== Phosphatidylcholine and sphingomyelin species in human HepG2 hepatoma cells (bulk lipid extracts) ==

HepG2 is a human hepatocellular carcinoma line widely used as a liver cell model. Cells were grown in high-glucose DMEM with fetal calf serum, given BSA-containing medium with ethanol vehicle overnight, and extracted in bulk. Phosphocholine-containing lipids (phosphatidylcholines, PC, and sphingomyelins, SM) were measured by shotgun mass spectrometry with a precursor ion scan of m/z 184, which reports species by total chain length and double bonds only.

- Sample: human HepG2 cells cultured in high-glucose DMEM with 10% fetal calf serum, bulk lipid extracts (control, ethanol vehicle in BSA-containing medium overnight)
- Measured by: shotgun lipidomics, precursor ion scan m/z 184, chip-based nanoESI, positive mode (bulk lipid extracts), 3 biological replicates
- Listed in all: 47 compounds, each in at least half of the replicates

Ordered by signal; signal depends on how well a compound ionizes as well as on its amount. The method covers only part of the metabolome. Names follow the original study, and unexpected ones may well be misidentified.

1. PC 32:1
2. PC 34:1
3. PC 34:2
4. PC 36:2
5. PC 36:3
6. PC 32:0
7. PC 30:0
8. PC 32:2
9. PC 34:3
10. PC 36:4
11. SM 34:1;O2
12. PC 38:4
13. PC 30:1
14. PC 38:3
15. SM 42:2;2O
16. PC 38:5
17. PC 36:1
18. PC 33:1
19. PC 38:6
20. PC 28:0
21. PC 34:4
22. PC 38:2
23. PC 40:7
24. PC O-36:2
25. PC 36:5
26. SM 42:1;2O
27. SM 32:1;O2
28. PC O-36:3
29. PC 40:6
30. PC O-36:1
31. PC 40:5
32. PC 40:4
33. PC O-38:4
34. PC O-38:3
35. SM 34:2;O2
36. PC 36:0	seen in 2 of 3
37. PC O-38:6
38. PC 40:2
39. PC 40:3	seen in 2 of 3
40. PC O-40:7	seen in 2 of 3
41. PC O-40:8	seen in 2 of 3
42. PC O-38:2	seen in 2 of 3
43. PC O-36:4	seen in 2 of 3
44. PC O-40:4	seen in 2 of 3
45. PC O-40:3	seen in 2 of 3
46. PC O-38:1	seen in 2 of 3
47. PC O-40:6	seen in 2 of 3